== TG 18:0_16:0_17:0 ==

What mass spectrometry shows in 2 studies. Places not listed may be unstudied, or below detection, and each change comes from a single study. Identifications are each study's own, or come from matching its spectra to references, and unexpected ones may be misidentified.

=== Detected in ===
liver (Mus musculus)	1 study
bone marrow-derived macrophages (Mus musculus)	1 study

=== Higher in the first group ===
LPS plus IFNγ vs untreated, in bone marrow-derived macrophages from mice: 4.6× (n=4)
hepatocyte-specific Fitm2 knockout vs floxed control, in liver of chow-fed mice: 2× (n=5)